Mfsd5 – Molybdate-anion transporter in Rattus norvegicus

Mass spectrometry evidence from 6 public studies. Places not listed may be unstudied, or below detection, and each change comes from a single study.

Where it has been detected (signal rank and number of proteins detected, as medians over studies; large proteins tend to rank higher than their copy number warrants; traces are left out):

cultured neuronal cells: no. 2900 of 6300 (1 study)
prostate: no. 2300 of 3900 (1 study)
bone marrow mesenchymal stromal cells: no. 4400 of 7300 (1 study)
glomerulus: no. 4100 of 6200 (1 study)

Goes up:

3D spheroid culture vs 2D monolayer culture, in primary cells from DMBA-induced mammary tumours of female Wistar rats, expanded in culture: 1.8x (n=5)

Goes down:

3 days of differentiation vs undifferentiated myoblasts, in membrane-enriched fraction of rat L6 myoblast cell line differentiated into myotubes: 1.4x (n=3)
7-day myotubes vs undifferentiated myoblasts, in membrane-enriched fraction of rat L6 myoblast cell line differentiated into myotubes: 1.6x (n=3)